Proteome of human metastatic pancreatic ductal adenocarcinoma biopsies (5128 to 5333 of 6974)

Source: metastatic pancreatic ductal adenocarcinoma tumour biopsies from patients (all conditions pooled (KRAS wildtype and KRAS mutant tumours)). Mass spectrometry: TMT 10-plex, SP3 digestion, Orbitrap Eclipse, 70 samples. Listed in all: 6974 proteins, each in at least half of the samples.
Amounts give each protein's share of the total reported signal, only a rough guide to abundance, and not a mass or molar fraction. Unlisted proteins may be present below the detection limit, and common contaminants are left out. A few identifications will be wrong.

5128. ABI2 – Abl interactor 2 [Q9NYB9] | 7.6 ppm
5129. UBASH3B – Ubiquitin-associated and SH3 domain-containing protein B [Q8TF42] | 7.6 ppm
5130. DCTN3 – Dynactin subunit 3 [O75935] | 7.6 ppm
5131. UXS1 – UDP-glucuronic acid decarboxylase 1 [Q8NBZ7] | 7.6 ppm
5132. EXOSC2 – Exosome complex component RRP4 [Q13868] | 7.6 ppm
5133. MYL1 – Myosin light chain 1/3, skeletal muscle isoform [P05976] | 7.6 ppm
5134. TMCO3 – Transmembrane and coiled-coil domain-containing protein 3 [Q6UWJ1] | 7.6 ppm
5135. ELF3 – ETS-related transcription factor Elf-3 [P78545] | 7.6 ppm
5136. EED – Polycomb protein EED [O75530] | 7.6 ppm
5137. TRMT2A – tRNA (uracil-5-)-methyltransferase homolog A [Q8IZ69] | 7.6 ppm
5138. BAZ1A – Bromodomain adjacent to zinc finger domain protein 1A [Q9NRL2] | 7.6 ppm
5139. WDR74 – WD repeat-containing protein 74 [Q6RFH5] | 7.6 ppm
5140. CEP250 – Centrosome-associated protein CEP250 [Q9BV73] | 7.6 ppm
5141. ZMYND11 – Zinc finger MYND domain-containing protein 11 [Q15326] | 7.5 ppm
5142. SPAST – Spastin [Q9UBP0] | 7.5 ppm
5143. CCM2 – Cerebral cavernous malformations 2 protein [Q9BSQ5] | 7.5 ppm
5144. CCDC59 – Thyroid transcription factor 1-associated protein 26 [Q9P031] | 7.5 ppm
5145. MTARC1 – Mitochondrial amidoxime-reducing component 1 [Q5VT66] | 7.5 ppm
5146. DOCK4 – Dedicator of cytokinesis protein 4 [Q8N1I0] | 7.5 ppm
5147. MBD3 – Methyl-CpG-binding domain protein 3 [O95983] | 7.5 ppm
5148. P4HTM – Transmembrane prolyl 4-hydroxylase [Q9NXG6] | 7.5 ppm
5149. DOCK10 – Dedicator of cytokinesis protein 10 [Q96BY6] | 7.5 ppm
5150. RBPJ – Recombining binding protein suppressor of hairless [Q06330] | 7.5 ppm
5151. IVNS1ABP – Influenza virus NS1A-binding protein [Q9Y6Y0] | 7.5 ppm
5152. FBXO3 – F-box only protein 3 [Q9UK99] | 7.5 ppm
5153. GCNT3 – Beta-1,3-galactosyl-O-glycosyl-glycoprotein beta-1,6-N-acetylglucosaminyltransferase 3 [O95395] | 7.5 ppm
5154. ARSA – Arylsulfatase A [P15289] | 7.5 ppm
5155. DNAAF10 – Dynein axonemal assembly factor 10 [Q96MX6] | 7.5 ppm
5156. DDX51 – ATP-dependent RNA helicase DDX51 [Q8N8A6] | 7.5 ppm
5157. DDT – D-dopachrome decarboxylase [P30046] | 7.4 ppm
5158. PMVK – Phosphomevalonate kinase [Q15126] | 7.4 ppm
5159. NSA2 – Ribosome biogenesis protein NSA2 homolog [O95478] | 7.4 ppm
5160. FLAD1 – FAD synthase [Q8NFF5] | 7.4 ppm
5161. GNAI1 – Guanine nucleotide-binding protein G(i) subunit alpha-1 [P63096] | 7.4 ppm
5162. NSD3 – Histone-lysine N-methyltransferase NSD3 [Q9BZ95] | 7.4 ppm
5163. TBC1D1 – TBC1 domain family member 1 [Q86TI0] | 7.4 ppm
5164. TRAPPC11 – Trafficking protein particle complex subunit 11 [Q7Z392] | 7.4 ppm
5165. MRPL18 – Large ribosomal subunit protein uL18m [Q9H0U6] | 7.4 ppm
5166. AIFM2 – Ferroptosis suppressor protein 1 [Q9BRQ8] | 7.4 ppm
5167. PTPRE – Receptor-type tyrosine-protein phosphatase epsilon [P23469] | 7.3 ppm
5168. HLA-DQB1 – HLA class II histocompatibility antigen, DQ beta 1 chain [P01920] | 7.3 ppm
5169. RASAL2 – Ras GTPase-activating protein nGAP [Q9UJF2] | 7.3 ppm
5170. MANBA – Beta-mannosidase [O00462] | 7.3 ppm
5171. DMXL1 – DmX-like protein 1 [Q9Y485] | 7.3 ppm
5172. BCL7A – B-cell CLL/lymphoma 7 protein family member A [Q4VC05] | 7.3 ppm
5173. TMEM128 – Transmembrane protein 128 [Q5BJH2] | 7.3 ppm
5174. VTI1A – Vesicle transport through interaction with t-SNAREs homolog 1A [Q96AJ9] | 7.3 ppm
5175. NAA35 – N-alpha-acetyltransferase 35, NatC auxiliary subunit [Q5VZE5] | 7.3 ppm
5176. MT-ATP8 – ATP synthase F(0) complex subunit 8 [P03928] | 7.3 ppm
5177. UBR3 – E3 ubiquitin-protein ligase UBR3 [Q6ZT12] | 7.3 ppm
5178. WAS – Actin nucleation-promoting factor WAS [P42768] | 7.3 ppm
5179. TMCC1 – Transmembrane and coiled-coil domains protein 1 [O94876] | 7.3 ppm
5180. TXLNG – Gamma-taxilin [Q9NUQ3] | 7.3 ppm
5181. PEX11B – Peroxisomal membrane protein 11B [O96011] | 7.3 ppm
5182. CDH3 – Cadherin-3 [P22223] | 7.3 ppm
5183. ESRP1 – Epithelial splicing regulatory protein 1 [Q6NXG1] | 7.3 ppm
5184. DAD1 – Dolichyl-diphosphooligosaccharide--protein glycosyltransferase subunit DAD1 [P61803] | 7.3 ppm
5185. ARMCX2 – Armadillo repeat-containing X-linked protein 2 [Q7L311] | 7.3 ppm
5186. ETV6 – Transcription factor ETV6 [P41212] | 7.3 ppm
5187. DYNLT1 – Dynein light chain Tctex-type 1 [P63172] | 7.3 ppm
5188. SLC25A46 – Mitochondrial outer membrane protein SLC25A46 [Q96AG3] | 7.3 ppm
5189. IRF2 – Interferon regulatory factor 2 [P14316] | 7.2 ppm
5190. ASCC1 – Activating signal cointegrator 1 complex subunit 1 [Q8N9N2] | 7.2 ppm
5191. RAPGEF6 – Rap guanine nucleotide exchange factor 6 [Q8TEU7] | 7.2 ppm
5192. TIMM8A – Mitochondrial import inner membrane translocase subunit Tim8 A [O60220] | 7.2 ppm
5193. SMG9 – Nonsense-mediated mRNA decay factor SMG9 [Q9H0W8] | 7.2 ppm
5194. TRIP13 – Pachytene checkpoint protein 2 homolog [Q15645] | 7.2 ppm
5195. MFF – Mitochondrial fission factor [Q9GZY8] | 7.2 ppm
5196. FHIT – Bis(5'-adenosyl)-triphosphatase [P49789] | 7.2 ppm
5197. SLC43A3 – Equilibrative nucleobase transporter 1 [Q8NBI5] | 7.2 ppm
5198. RUFY2 – RUN and FYVE domain-containing protein 2 [Q8WXA3] | 7.2 ppm
5199. RNASEL – 2-5A-dependent ribonuclease [Q05823] | 7.2 ppm
5200. MBLAC2 – Acyl-coenzyme A thioesterase MBLAC2 [Q68D91] | 7.2 ppm
5201. NEDD4 – E3 ubiquitin-protein ligase NEDD4 [P46934] | 7.1 ppm
5202. ADAP2 – Arf-GAP with dual PH domain-containing protein 2 [Q9NPF8] | 7.1 ppm
5203. SMG1 – Serine/threonine-protein kinase SMG1 [Q96Q15] | 7.1 ppm
5204. JCHAIN – Immunoglobulin J chain [P01591] | 7.1 ppm
5205. DCAF6 – DDB1- and CUL4-associated factor 6 [Q58WW2] | 7.1 ppm
5206. ATP8B1 – Phospholipid-transporting ATPase IC [O43520] | 7.1 ppm
5207. DYRK1A – Dual specificity tyrosine-phosphorylation-regulated kinase 1A [Q13627] | 7.1 ppm
5208. OIT3 – Oncoprotein-induced transcript 3 protein [Q8WWZ8] | 7.1 ppm
5209. RRP36 – Ribosomal RNA processing protein 36 homolog [Q96EU6] | 7.1 ppm
5210. MRPL16 – Large ribosomal subunit protein uL16m [Q9NX20] | 7.1 ppm
5211. TRRAP – Transformation/transcription domain-associated protein [Q9Y4A5] | 7.1 ppm
5212. ALG2 – Alpha-1,3/1,6-mannosyltransferase ALG2 [Q9H553] | 7.1 ppm
5213. GATD1 – Glutamine amidotransferase-like class 1 domain-containing protein 1 [Q8NB37] | 7.1 ppm
5214. BTAF1 – TATA-binding protein-associated factor 172 [O14981] | 7.1 ppm
5215. B4GALT1 – Beta-1,4-galactosyltransferase 1 [P15291] | 7.1 ppm
5216. CLCN3 – H(+)/Cl(-) exchange transporter 3 [P51790] | 7.1 ppm
5217. ATAD2 – ATPase family AAA domain-containing protein 2 [Q6PL18] | 7.1 ppm
5218. CALCOCO1 – Calcium-binding and coiled-coil domain-containing protein 1 [Q9P1Z2] | 7.1 ppm
5219. ARFRP1 – ADP-ribosylation factor-related protein 1 [Q13795] | 7 ppm
5220. SNX29 – Sorting nexin-29 [Q8TEQ0] | 7 ppm
5221. HPF1 – Histone PARylation factor 1 [Q9NWY4] | 7 ppm
5222. KEAP1 – Kelch-like ECH-associated protein 1 [Q14145] | 7 ppm
5223. RASSF2 – Ras association domain-containing protein 2 [P50749] | 7 ppm
5224. RPE – Ribulose-phosphate 3-epimerase [Q96AT9] | 7 ppm
5225. WNT5A – Protein Wnt-5a [P41221] | 7 ppm
5226. HSPA12B – Heat shock 70 kDa protein 12B [Q96MM6] | 7 ppm
5227. OMD – Osteomodulin [Q99983] | 7 ppm
5228. GPAM – Glycerol-3-phosphate acyltransferase 1, mitochondrial [Q9HCL2] | 7 ppm
5229. SLC6A12 – Sodium- and chloride-dependent betaine transporter [P48065] | 7 ppm
5230. AAGAB – Alpha- and gamma-adaptin-binding protein p34 [Q6PD74] | 7 ppm
5231. SRPK2 – SRSF protein kinase 2 [P78362] | 7 ppm
5232. PHKG2 – Phosphorylase b kinase gamma catalytic chain, liver/testis isoform [P15735] | 7 ppm
5233. GPAT4 – Glycerol-3-phosphate acyltransferase 4 [Q86UL3] | 7 ppm
5234. HEATR6 – HEAT repeat-containing protein 6 [Q6AI08] | 6.9 ppm
5235. SIGMAR1 – Sigma non-opioid intracellular receptor 1 [Q99720] | 6.9 ppm
5236. WDR7 – WD repeat-containing protein 7 [Q9Y4E6] | 6.9 ppm
5237. PPIE – Peptidyl-prolyl cis-trans isomerase E [Q9UNP9] | 6.9 ppm
5238. ARMT1 – Damage-control phosphatase ARMT1 [Q9H993] | 6.9 ppm
5239. IMP4 – U3 small nucleolar ribonucleoprotein protein IMP4 [Q96G21] | 6.9 ppm
5240. WDR24 – GATOR2 complex protein WDR24 [Q96S15] | 6.9 ppm
5241. GTPBP6 – Putative GTP-binding protein 6 [O43824] | 6.9 ppm
5242. POLB – DNA polymerase beta [P06746] | 6.9 ppm
5243. RNF13 – E3 ubiquitin-protein ligase RNF13 [O43567] | 6.9 ppm
5244. CA13 – Carbonic anhydrase 13 [Q8N1Q1] | 6.9 ppm
5245. AQP5 – Aquaporin-5 [P55064] | 6.9 ppm
5246. AP3S1 – AP-3 complex subunit sigma-1 [Q92572] | 6.9 ppm
5247. BMI1 – Polycomb complex protein BMI-1 [P35226] | 6.9 ppm
5248. DDAH2 – Putative hydrolase DDAH2 [O95865] | 6.9 ppm
5249. ITGA9 – Integrin alpha-9 [Q13797] | 6.8 ppm
5250. TSPAN15 – Tetraspanin-15 [O95858] | 6.8 ppm
5251. LIN7C – Protein lin-7 homolog C [Q9NUP9] | 6.8 ppm
5252. GNPNAT1 – Glucosamine 6-phosphate N-acetyltransferase [Q96EK6] | 6.8 ppm
5253. LAMTOR1 – Ragulator complex protein LAMTOR1 [Q6IAA8] | 6.8 ppm
5254. FCHSD2 – F-BAR and double SH3 domains protein 2 [O94868] | 6.8 ppm
5255. ERO1B – ERO1-like protein beta [Q86YB8] | 6.8 ppm
5256. SP110 – Sp110 nuclear body protein [Q9HB58] | 6.8 ppm
5257. LSM3 – U6 snRNA-associated Sm-like protein LSm3 [P62310] | 6.8 ppm
5258. RBMS2 – RNA-binding motif, single-stranded-interacting protein 2 [Q15434] | 6.8 ppm
5259. GTF2E1 – General transcription factor IIE subunit 1 [P29083] | 6.8 ppm
5260. SPIN1 – Spindlin-1 [Q9Y657] | 6.8 ppm
5261. TMEM70 – Transmembrane protein 70, mitochondrial [Q9BUB7] | 6.8 ppm
5262. PJA2 – E3 ubiquitin-protein ligase Praja-2 [O43164] | 6.8 ppm
5263. SUGCT – Succinyl-CoA:glutarate CoA-transferase [Q9HAC7] | 6.8 ppm
5264. C2orf49 – Ashwin [Q9BVC5] | 6.8 ppm
5265. ELMO3 – Engulfment and cell motility protein 3 [Q96BJ8] | 6.7 ppm
5266. MTMR14 – Phosphatidylinositol-3,5-bisphosphate 3-phosphatase MTMR14 [Q8NCE2] | 6.7 ppm
5267. TMEM63B – Mechanosensitive cation channel TMEM63B [Q5T3F8] | 6.7 ppm
5268. BLTP3A – Bridge-like lipid transfer protein family member 3A [Q6BDS2] | 6.7 ppm
5269. LMBRD2 – G-protein coupled receptor-associated protein LMBRD2 [Q68DH5] | 6.7 ppm
5270. ANKRD28 – Serine/threonine-protein phosphatase 6 regulatory ankyrin repeat subunit A [O15084] | 6.7 ppm
5271. TAOK2 – Serine/threonine-protein kinase TAO2 [Q9UL54] | 6.7 ppm
5272. COG4 – Conserved oligomeric Golgi complex subunit 4 [Q9H9E3] | 6.7 ppm
5273. TNIP1 – TNFAIP3-interacting protein 1 [Q15025] | 6.7 ppm
5274. ZBTB20 – Zinc finger and BTB domain-containing protein 20 [Q9HC78] | 6.7 ppm
5275. GMIP – GEM-interacting protein [Q9P107] | 6.7 ppm
5276. MBOAT2 – Membrane-bound glycerophospholipid O-acyltransferase 2 [Q6ZWT7] | 6.7 ppm
5277. RBM19 – Probable RNA-binding protein 19 [Q9Y4C8] | 6.7 ppm
5278. NDUFB4 – NADH dehydrogenase [ubiquinone] 1 beta subcomplex subunit 4 [O95168] | 6.7 ppm
5279. CEMIP – Cell migration-inducing and hyaluronan-binding protein [Q8WUJ3] | 6.7 ppm
5280. LZTFL1 – Leucine zipper transcription factor-like protein 1 [Q9NQ48] | 6.6 ppm
5281. ACTBL2 – Beta-actin-like protein 2 [Q562R1] | 6.6 ppm
5282. GFM2 – Ribosome-releasing factor 2, mitochondrial [Q969S9] | 6.6 ppm
5283. TYK2 – Non-receptor tyrosine-protein kinase TYK2 [P29597] | 6.6 ppm
5284. USP6NL – USP6 N-terminal-like protein [Q92738] | 6.6 ppm
5285. HSBP1 – Heat shock factor-binding protein 1 [O75506] | 6.6 ppm
5286. C5AR1 – C5a anaphylatoxin chemotactic receptor 1 [P21730] | 6.6 ppm
5287. MRPL30 – Large ribosomal subunit protein uL30m [Q8TCC3] | 6.6 ppm
5288. PRAG1 – Inactive tyrosine-protein kinase PRAG1 [Q86YV5] | 6.6 ppm
5289. FCHSD1 – F-BAR and double SH3 domains protein 1 [Q86WN1] | 6.6 ppm
5290. RRAGA – Ras-related GTP-binding protein A [Q7L523] | 6.6 ppm
5291. ALS2 – Alsin [Q96Q42] | 6.6 ppm
5292. KLHDC4 – Kelch domain-containing protein 4 [Q8TBB5] | 6.6 ppm
5293. PI4KB – Phosphatidylinositol 4-kinase beta [Q9UBF8] | 6.6 ppm
5294. SCO2 – Protein SCO2 homolog, mitochondrial [O43819] | 6.6 ppm
5295. SETDB1 – Histone-lysine N-methyltransferase SETDB1 [Q15047] | 6.6 ppm
5296. IRF3 – Interferon regulatory factor 3 [Q14653] | 6.5 ppm
5297. CHCHD4 – Mitochondrial intermembrane space import and assembly protein 40 [Q8N4Q1] | 6.5 ppm
5298. HSPA12A – Heat shock 70 kDa protein 12A [O43301] | 6.5 ppm
5299. SEL1L3 – Protein sel-1 homolog 3 [Q68CR1] | 6.5 ppm
5300. CREBBP – CREB-binding protein [Q92793] | 6.5 ppm
5301. VTI1B – Vesicle transport through interaction with t-SNAREs homolog 1B [Q9UEU0] | 6.5 ppm
5302. EIF2AK4 – eIF-2-alpha kinase GCN2 [Q9P2K8] | 6.5 ppm
5303. JMJD1C – Probable JmjC domain-containing histone demethylation protein 2C [Q15652] | 6.5 ppm
5304. SMAP1 – Stromal membrane-associated protein 1 [Q8IYB5] | 6.5 ppm
5305. NFIB – Nuclear factor 1 B-type [O00712] | 6.5 ppm
5306. ROMO1 – Reactive oxygen species modulator 1 [P60602] | 6.5 ppm
5307. SLCO2A1 – Solute carrier organic anion transporter family member 2A1 [Q92959] | 6.5 ppm
5308. SLC6A14 – Sodium- and chloride-dependent neutral and basic amino acid transporter B(0+) [Q9UN76] | 6.5 ppm
5309. MMTAG2 – Multiple myeloma tumor-associated protein 2 [Q9BU76] | 6.5 ppm
5310. CST3 – Cystatin-C [P01034] | 6.5 ppm
5311. CCDC186 – Coiled-coil domain-containing protein 186 [Q7Z3E2] | 6.5 ppm
5312. PRRC2B – Protein PRRC2B [Q5JSZ5] | 6.5 ppm
5313. PDF – Peptide deformylase, mitochondrial [Q9HBH1] | 6.5 ppm
5314. IRGQ – Immunity-related GTPase family Q protein [Q8WZA9] | 6.4 ppm
5315. RPUSD2 – Pseudouridylate synthase RPUSD2 [Q8IZ73] | 6.4 ppm
5316. PNPLA8 – Calcium-independent phospholipase A2-gamma [Q9NP80] | 6.4 ppm
5317. GPLD1 – Phosphatidylinositol-glycan-specific phospholipase D [P80108] | 6.4 ppm
5318. PARVB – Beta-parvin [Q9HBI1] | 6.4 ppm
5319. EIF4E2 – Eukaryotic translation initiation factor 4E type 2 [O60573] | 6.4 ppm
5320. WIPI2 – WD repeat domain phosphoinositide-interacting protein 2 [Q9Y4P8] | 6.4 ppm
5321. MAPT – Microtubule-associated protein tau [P10636] | 6.4 ppm
5322. C1orf174 – UPF0688 protein C1orf174 [Q8IYL3] | 6.4 ppm
5323. COX17 – Cytochrome c oxidase copper chaperone [Q14061] | 6.4 ppm
5324. MPP7 – MAGUK p55 subfamily member 7 [Q5T2T1] | 6.4 ppm
5325. CERS4 – Ceramide synthase 4 [Q9HA82] | 6.4 ppm
5326. SYNE3 – Nesprin-3 [Q6ZMZ3] | 6.4 ppm
5327. UBR1 – E3 ubiquitin-protein ligase UBR1 [Q8IWV7] | 6.4 ppm
5328. CD248 – Endosialin [Q9HCU0] | 6.4 ppm
5329. SLC4A4 – Electrogenic sodium bicarbonate cotransporter 1 [Q9Y6R1] | 6.4 ppm
5330. RMND1 – Required for meiotic nuclear division protein 1 homolog [Q9NWS8] | 6.4 ppm
5331. RPS6KB1 – Ribosomal protein S6 kinase beta-1 [P23443] | 6.4 ppm
5332. PEF1 – Peflin [Q9UBV8] | 6.4 ppm
5333. TCF3 – Transcription factor E2-alpha [P15923] | 6.4 ppm